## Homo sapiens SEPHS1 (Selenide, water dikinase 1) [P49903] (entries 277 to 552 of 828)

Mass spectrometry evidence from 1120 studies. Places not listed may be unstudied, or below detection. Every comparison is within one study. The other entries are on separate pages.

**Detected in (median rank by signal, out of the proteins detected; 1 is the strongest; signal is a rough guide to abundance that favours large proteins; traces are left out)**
- low-grade serous ovarian carcinoma cell lines	#1800 of 5500 (1 study)
- OE33 cells	#1700 of 4600 (2 studies, 720 to 2600)
- cancer cell lines	#2100 of 6900 (2 studies, 1300 to 2800)
- thyroid gland	#1600 of 4100 (2 studies, 1400 to 1700)
- BEAS-2B cells	#1800 of 5100 (2 studies, 1600 to 1900)
- monocyte-derived mature dendritic cells (Homo sapiens with Human alphaherpesvirus 2)	#1500 of 3900 (1 study)
- olfactory neuroepithelial cells	#1300 of 2900 (1 study)
- RERF-LC-KJ cells	#1400 of 3300 (1 study)
- umbilical vein endothelial cells	#1800 of 5400 (5 studies, 1200 to 2000)
- MKN cells	#1200 of 2200 (1 study)
- IMR-90 cells	#2200 of 7500 (1 study)
- NCI-H1650 cells	#1400 of 3300 (1 study)
- OCI-AML3 cells	#1600 of 4300 (3 studies, 1200 to 2100)
- OCI-AML5 cells	#1900 of 5900 (1 study)
- Calu-3 cells	#2200 of 7400 (2 studies, 1400 to 2900)
- HCT116 cells	#1800 of 5400 (32 studies, middle half 1700 to 2600)
- dermal microvascular endothelial cells	#2000 of 6700 (2 studies, 2000 to 2100)
- coronary artery endothelial cells	#1600 of 3900 (4 studies, 1100 to 2200)
- podocytes	#1200 of 2400 (1 study)
- OCI-AML2 cells	#1800 of 5200 (2 studies, 1800 to 1900)
- CD8+ T cell clones	#1300 of 2800 (1 study)
- melanoma	#2200 of 7300 (3 studies, 1500 to 3400)
- HT-1080 cells	#1800 of 5000 (5 studies, 1400 to 3000)
- SET-2 cells	#1900 of 5900 (1 study)
- RS4;11 cells	#1900 of 5800 (1 study)
- JSQ-3 cells	#1400 of 3300 (1 study)
- HepAD38 cells	#1700 of 4400 (1 study)
- pancreas	#1900 of 5400 (4 studies, 1300 to 3100)
- K562 cells	#2000 of 6000 (22 studies, middle half 1700 to 2300)
- kidney tubulointerstitium	#2100 of 6800 (1 study)
- HGEK-16 gingival keratinocytes	#1400 of 3100 (1 study)
- lung	#1800 of 4700 (7 studies, 1100 to 2700)
- Ewing sarcoma cells	#2200 of 7300 (1 study)
- Capan-2 cells	#1500 of 3700 (2 studies, 1400 to 1700)
- C1R cells	#1200 of 2200 (1 study)
- mature monocyte-derived dendritic cells (Homo sapiens with human herpesvirus 1)	#1600 of 3800 (1 study)
- tumor interstitial fluid	#1200 of 2200 (1 study)
- DKFZ-BT40 cells	#1900 of 5600 (1 study)
- MV4-11 cells	#2000 of 6300 (6 studies, 1500 to 3200)
- LX-2 cells	#2200 of 7300 (2 studies, 1700 to 2700)
- pancreatic cancer cell lines	#1500 of 3500 (1 study)
- HaCaT cells	#1800 of 4900 (6 studies, 1100 to 3100)
- BJ-5ta cells	#2100 of 6400 (1 study)
- SF188 cells	#1400 of 2800 (1 study)
- LGG275 astrocytoma cells	#1900 of 5300 (1 study)
- MCF10A cells	#2100 of 6300 (7 studies, 1700 to 3100)
- Huh7 xenograft tumor (Homo sapiens with Mus musculus)	#1700 of 4400 (1 study)
- pericytes (Homo sapiens with Severe acute respiratory syndrome coronavirus 2)	#2100 of 6500 (1 study)
- cultured cancer cells	#2400 of 8300 (1 study)
- cortical organoids	#1800 of 4900 (4 studies, 920 to 2100)
- Panc 10.05 cells	#1900 of 5500 (1 study)
- Hep3B2.1-7 cells	#2100 of 6600 (1 study)
- vertebra	#2000 of 5700 (1 study)
- DAOY cells	#2000 of 5900 (2 studies, 1400 to 2700)
- HBEC3-KT cells	#1800 of 4600 (1 study)
- microglia	#2200 of 7200 (1 study)
- KM12SM cells	#2100 of 6700 (1 study)
- enteroids	#2100 of 6300 (1 study)
- KCNR cells	#2400 of 8700 (1 study)
- exocrine pancreas	#2000 of 5800 (2 studies, 1800 to 2200)
- OVSAHO cells	#1800 of 5000 (1 study)
- bronchial epithelial cells (Homo sapiens with Severe acute respiratory syndrome coronavirus 2)	#1900 of 5400 (1 study)
- LM2 cells	#2200 of 7400 (1 study)
- THP-1 cells	#1800 of 4800 (17 studies, middle half 1500 to 2000)
- lymphoblastoid cells	#1600 of 3600 (2 studies, 1500 to 1700)
- Burkitt lymphoma tumor	#1800 of 4900 (1 study)
- HPAF-II cells	#1600 of 3800 (2 studies, 1500 to 1800)
- A549 cells (Homo sapiens with Simian adenovirus Y25 with Severe acute respiratory syndrome coronavirus 2)	#2100 of 6400 (1 study)
- OV81.2 cells	#2200 of 7200 (1 study)
- frontal lobe	#1400 of 3000 (1 study)
- Mast97 cells	#2500 of 8700 (1 study)
- U1 cells (Homo sapiens with Human immunodeficiency virus 1)	#2100 of 6400 (1 study)
- Kasumi-1 cells	#1800 of 4500 (3 studies, 1600 to 1800)
- myoblasts	#1400 of 2700 (2 studies, 1100 to 1600)
- T24 cells	#2000 of 5700 (3 studies, 1600 to 2100)
- dermal fibroblasts	#2000 of 5700 (7 studies, 1800 to 2900)
- THP-1 macrophages	#2000 of 5500 (7 studies, 1700 to 3000)
- intestinal organoid monolayers (Homo sapiens with microbial community)	#2100 of 6300 (1 study)
- KG-1 cells	#2100 of 6000 (1 study)
- pericytes (Homo sapiens with Human immunodeficiency virus 1 with Severe acute respiratory syndrome coronavirus 2)	#2100 of 6500 (1 study)
- neutrophils	#1500 of 3100 (4 studies, 1100 to 1900)
- T cells	#1500 of 3300 (6 studies, 620 to 2500)
- primary hepatocytes	#2000 of 5400 (2 studies, 1900 to 2000)
- stratum corneum	#1600 of 3500 (1 study)
- lung microvascular endothelial cells	#1800 of 4600 (1 study)
- MCF7 and T47D cells	#2300 of 7400 (1 study)
- MOLT-16 cells	#1600 of 3400 (1 study)
- MAST109 cells	#2500 of 8700 (1 study)
- MDA-MB-231-LM2 cells	#2000 of 5600 (1 study)
- SW48 cells	#1600 of 3400 (1 study)
- prostate	#1800 of 4700 (2 studies, 1600 to 2100)
- RPE1 cells	#1700 of 3800 (4 studies, 1400 to 1800)
- GSC456 glioblastoma stem cells	#2300 of 7000 (1 study)
- blood neutrophils	#1700 of 4000 (6 studies, 820 to 2200)
- CHLA-266 cells	#1400 of 2700 (1 study)
- DU145 cells	#2100 of 6200 (2 studies, 2100 to 2200)
- MIA PaCa-2 cells	#2000 of 5600 (10 studies, middle half 1400 to 2200)
- liver metastasis	#2300 of 7000 (1 study)
- LM3 cells	#2000 of 5300 (1 study)
- skeletal muscle myotubes	#1600 of 3400 (2 studies, 1300 to 1900)
- skin-derived mast cells	#1700 of 4100 (1 study)
- P12-ICHIKAWA cells	#1600 of 3300 (1 study)
- ARPE-19 cells	#2200 of 6600 (2 studies, 1900 to 2600)
- U251 cells	#2000 of 5400 (3 studies, 1900 to 2400)
- urinary bladder	#1800 of 4600 (1 study)
- germinal vesicle oocytes	#2100 of 6000 (1 study)
- SK-BR-3 cells	#2000 of 5600 (3 studies, 1800 to 2100)
- bronchoalveolar lavage fluid	#1600 of 3300 (2 studies, 1100 to 2000)
- colorectal cancer organoids	#2200 of 6300 (2 studies, 2100 to 2300)
- TT cells	#2500 of 8100 (1 study)
- MDA-MB-231 cells	#1900 of 4800 (30 studies, middle half 1700 to 2200)
- glioma stem cells	#2500 of 8500 (2 studies, 1900 to 3200)
- myotubes	#1600 of 3500 (2 studies, 1100 to 2200)
- KGN cells	#1900 of 4600 (2 studies, 1800 to 1900)
- B cells	#1500 of 2900 (3 studies, 710 to 4300)
- NCI-H838 cells	#1600 of 3100 (1 study)
- SIG-M5 cells	#2100 of 5800 (1 study)
- testis	#2100 of 5700 (1 study)
- WM-266-4 cells	#1400 of 2500 (1 study)
- A375R cells	#2100 of 5600 (1 study)
- RD cells	#2400 of 7700 (2 studies, 1800 to 3100)
- SK-N-SH cells (Homo sapiens with Japanese encephalitis virus)	#1600 of 3200 (1 study)
- paraganglioma	#1600 of 3500 (1 study)
- LS1034 cells	#2500 of 7900 (1 study)
- left ventricle	#2200 of 6200 (3 studies, 1000 to 3000)
- SK-MEL-2 cells	#2300 of 6600 (1 study)
- THP-1 cells (Homo sapiens with Mycobacterium marinum)	#1600 of 3100 (1 study)
- iPSC-derived neural cells	#2600 of 8300 (1 study)
- pheochromocytoma cells	#1700 of 3600 (1 study)
- placental villi (Homo sapiens with Zika virus)	#1600 of 3200 (1 study)
- SaOS-2 cells	#2100 of 5400 (2 studies, 2000 to 2200)
- AC16 cells (Homo sapiens with Severe acute respiratory syndrome coronavirus 2)	#1900 of 4400 (1 study)
- DLD-1 cells	#1800 of 4200 (8 studies, middle half 1600 to 2100)
- DKFZ-BT66 cells	#2100 of 5700 (1 study)
- H460 cells	#2000 of 4800 (2 studies, 1700 to 2200)
- synovial fibroblasts	#2200 of 6000 (1 study)
- ML-2 cells	#2200 of 5800 (1 study)
- SK-N-SH cells (Homo sapiens with West Nile virus)	#1600 of 3200 (1 study)
- breast tumor	#1800 of 4100 (7 studies, 1500 to 2500)
- dermal lymphatic endothelial cells	#1900 of 4600 (1 study)
- ME-1 cells	#2200 of 5800 (1 study)
- fibroblasts (Homo sapiens with human cytomegalovirus)	#2300 of 6600 (1 study)
- SK-N-SH cells	#1600 of 3300 (1 study)
- glioblastoma stem cells	#1700 of 3400 (1 study)
- NCI-H929 cells	#2600 of 8500 (1 study)
- low-density neutrophils	#1600 of 3200 (1 study)
- aortic endothelial cells	#2200 of 6100 (2 studies, 2000 to 2500)
- mesenchymal stem cells	#2300 of 6300 (3 studies, 2200 to 3400)
- Huh7 cells (Homo sapiens with SARS coronavirus)	#2300 of 6500 (1 study)
- diffuse intrinsic pontine glioma cells	#1500 of 2600 (1 study)
- CD4+ CAR-T cells	#2100 of 5100 (1 study)
- kidney	#1900 of 4500 (3 studies, 1700 to 2100)
- ACHN cells	#1700 of 3400 (1 study)
- OCI-Ly1 cells	#2600 of 7900 (1 study)
- A1847 cells	#1900 of 4400 (1 study)
- GAMG cells	#2400 of 7000 (2 studies, 2100 to 2700)
- dental pulp stem cells	#1900 of 4400 (1 study)
- WPMY-1 cells	#1600 of 3100 (1 study)
- PNT1A cells	#2100 of 5300 (1 study)
- A549 cells (Homo sapiens with Influenza B virus)	#2100 of 5300 (1 study)
- NCI-H292 cells	#1300 of 2000 (1 study)
- midbrain organoids	#1500 of 2500 (1 study)
- SK-OV-3 cells	#1700 of 3400 (6 studies, 420 to 2200)
- GP2d cells	#2300 of 6200 (1 study)
- BT12 cells	#1400 of 2400 (1 study)
- pericytes	#2400 of 6500 (1 study)
- lymph node	#1300 of 2000 (1 study)
- hTERT RPE-1 cells	#2500 of 7100 (3 studies, 1500 to 2700)
- foreskin fibroblasts	#1600 of 3000 (3 studies, 1600 to 2300)
- liver	#2100 of 4800 (18 studies, middle half 1800 to 2400)
- KM12 cells	#2400 of 6700 (1 study)
- LNCaP AI cells	#2500 of 6700 (1 study)
- Expi293F cells	#1700 of 3400 (1 study)
- cardiac fibroblasts	#1700 of 3200 (2 studies, 1600 to 1800)
- monocyte-derived mature dendritic cells	#1900 of 3900 (1 study)
- SW480 cells	#2500 of 6700 (8 studies, middle half 2000 to 2800)
- HFFF-TERT fibroblasts (Homo sapiens with Human betaherpesvirus 5)	#2500 of 7000 (2 studies, 2100 to 2900)
- KMS-34 cells	#2100 of 4700 (1 study)
- anterior lens capsule	#2200 of 5500 (1 study)
- UT-7 cells	#2300 of 5900 (1 study)
- BxPC-3 cells	#1800 of 3300 (3 studies, 1500 to 1800)
- NALM-6 cells	#2700 of 8100 (1 study)
- cerebral cortex	#2400 of 6100 (2 studies, 1900 to 2900)
- hTERT-BJ-5ta fibroblasts	#1500 of 2300 (1 study)
- UPMD2 cells	#1700 of 3200 (1 study)
- SQ20B cells	#1700 of 3200 (1 study)
- IGROV1 cells	#2200 of 5200 (1 study)
- colon cancer cells	#2400 of 6100 (1 study)
- SU.86.86 cells	#2700 of 7900 (1 study)
- 293T cells	#2200 of 5400 (2 studies, 1500 to 3000)
- PC-3 cells	#2300 of 5800 (10 studies, middle half 2200 to 2500)
- NB4 cells	#2100 of 4900 (2 studies, 2000 to 2300)
- HFF-1 cells (Homo sapiens with Human betaherpesvirus 5)	#2200 of 5100 (1 study)
- C3A cells	#1800 of 3400 (1 study)
- sperm	#2200 of 5000 (3 studies, 1500 to 3000)
- HPAC cells	#2000 of 4300 (2 studies, 1600 to 2400)
- monocyte-derived macrophages	#2300 of 5700 (6 studies, 1300 to 2900)
- Huh7 cells (Homo sapiens with Severe acute respiratory syndrome coronavirus 2)	#2400 of 5900 (2 studies, 1700 to 3000)
- brain microvascular endothelial cells	#2200 of 4900 (5 studies, 1700 to 3000)
- Ishikawa cells	#2300 of 5400 (2 studies, 1300 to 3200)
- ECRF24 cells	#1800 of 3300 (1 study)
- iPSC-derived astrocytes (Homo sapiens with JC polyomavirus)	#2700 of 7600 (1 study)
- pancreatic islets	#2200 of 5200 (2 studies, 1900 to 2600)
- mature monocyte-derived dendritic cells	#1900 of 3800 (1 study)
- myoblasts (Homo sapiens with Zika virus)	#1800 of 3300 (1 study)
- 1BR3-hTERT cells	#2700 of 7400 (1 study)
- bronchial epithelial cells (Homo sapiens with Severe acute respiratory syndrome-related coronavirus)	#2300 of 5400 (1 study)
- D283 Med cells	#3100 of 9600 (1 study)
- HepaRG cells	#1500 of 2200 (1 study)
- prostate cancer cells	#2900 of 8400 (2 studies, 1500 to 4200)
- coronary artery smooth muscle cells	#1900 of 3600 (2 studies, 1500 to 2300)
- A549-hACE2 cells (Homo sapiens with Severe acute respiratory syndrome coronavirus 2)	#2600 of 6700 (1 study)
- honeycomb cyst airway	#1900 of 3500 (1 study)
- LN-229 cells	#1700 of 2900 (1 study)
- T2 cells	#2200 of 4700 (1 study)
- CD8+ CAR-T cells	#2500 of 6400 (1 study)
- H1975 cells	#1700 of 3000 (1 study)
- KM12C cells	#2600 of 6800 (1 study)
- A549-hACE2 cells	#2600 of 6700 (1 study)
- tumor pericytes	#2400 of 5600 (1 study)
- HMC3 cells	#2900 of 8100 (2 studies, 1900 to 3800)
- bone marrow mesenchymal progenitor cells	#1900 of 3500 (1 study)
- OE19 cells	#1800 of 3200 (1 study)
- blastocyst	#2400 of 5800 (1 study)
- SK-HEP-1 cells	#1900 of 3600 (1 study)
- bronchial epithelial cells	#2400 of 5500 (1 study)
- skin mast cells	#1700 of 2900 (1 study)
- induced regulatory T cells	#1900 of 3500 (1 study)
- H1688 cells	#1500 of 2200 (1 study)
- HPNE cells	#2300 of 4900 (1 study)
- OMM2.5 cells	#1900 of 3400 (1 study)
- colon mucosa	#2000 of 3700 (4 studies, 1600 to 2900)
- PL-21 cells	#2500 of 5700 (1 study)
- UPMM3 cells	#1800 of 3200 (1 study)
- HFFF-TERT fibroblasts (Homo sapiens with human cytomegalovirus)	#2500 of 5800 (1 study)
- PL45 cells	#1600 of 2500 (1 study)
- keratinocytes	#2100 of 4200 (5 studies, 1400 to 2800)
- Mono-Mac-6 cells	#2500 of 6000 (1 study)
- monocytes (Homo sapiens with Zika virus)	#1700 of 2800 (1 study)
- skin	#2000 of 3600 (8 studies, middle half 1400 to 2400)
- 143B cells	#2200 of 4500 (1 study)
- H4 neuroglioma cells	#1900 of 3500 (1 study)
- SW480 and SW620 cells	#2000 of 3700 (1 study)
- HFFF-TERT fibroblasts (Homo sapiens with Vaccinia virus)	#2700 of 6900 (2 studies, 2100 to 3400)
- Panc-1 cells	#2700 of 6600 (5 studies, 1700 to 3500)
- HFFF-TERT fibroblasts	#2700 of 6900 (2 studies, 2100 to 3400)
- colorectal adenoma	#2400 of 5200 (2 studies, 1600 to 3200)
- SK-N-SH cells (Homo sapiens with Severe acute respiratory syndrome coronavirus 2)	#2200 of 4600 (1 study)
- macrophages	#2100 of 3900 (1 study)
- iPSC-derived retinal pigment epithelium	#2900 of 7600 (1 study)
- MM6 cells	#2600 of 5900 (1 study)
- A549 cells (Homo sapiens with Severe acute respiratory syndrome coronavirus 2)	#2100 of 4100 (4 studies, 1300 to 3500)
- skeletal muscle fibers	#1900 of 3200 (1 study)
- pelvis	#2500 of 5400 (1 study)
- Caco-2 cells (Homo sapiens with Severe acute respiratory syndrome coronavirus 2)	#2400 of 5100 (4 studies, 710 to 2700)
- iPSC-derived astrocytes	#2800 of 6900 (3 studies, 2200 to 4300)
- colon goblet cells	#2700 of 6800 (1 study)
- CaOV3 cells	#2400 of 5000 (1 study)
- induced hepatocytes	#2600 of 5900 (1 study)
- gastric cancer cell lines	#2900 of 7500 (1 study)
- H1792 cells	#1800 of 2900 (1 study)
- hepatocyte spheroids	#1900 of 3200 (3 studies, 1800 to 2100)
- pancreatic tumor	#2900 of 7600 (3 studies, 1500 to 4400)
- myocardium	#2600 of 6000 (1 study)
- SNU-C5 cells (Homo sapiens with Escherichia coli)	#3200 of 9100 (1 study)
- PLB-985 cells	#2600 of 5900 (1 study)
- iPSC-derived macrophages	#2400 of 5300 (3 studies, 1700 to 2600)
- H226 cells	#1900 of 3100 (1 study)
- NCI-H1975 cells	#2500 of 5500 (2 studies, 1900 to 3100)
- heart left ventricle	#2500 of 5500 (3 studies, 1300 to 4200)
- placenta barrier model	#2800 of 7000 (1 study)
- THP-1 cells (Homo sapiens with Semliki Forest virus)	#2400 of 4900 (1 study)
- BT-549 cells	#2600 of 5900 (4 studies, 760 to 3500)
- differentiated neural progenitor cells	#2600 of 5900 (1 study)
- osteosarcoma cells	#2900 of 7100 (1 study)
- KURAMOCHI cells	#2400 of 5100 (1 study)